ytm1, Ribosome biogenesis protein ytm1 in Neurospora crassa

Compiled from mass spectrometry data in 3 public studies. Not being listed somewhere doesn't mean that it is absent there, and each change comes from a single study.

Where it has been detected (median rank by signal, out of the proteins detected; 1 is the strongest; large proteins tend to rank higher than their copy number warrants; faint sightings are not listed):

- conidia	rank 830 of 3600 (1 study)
- mycelium	rank 1200 of 3600 (1 study)
- cultured cells	rank 1200 of 3200 (2 studies, 750 to 1600)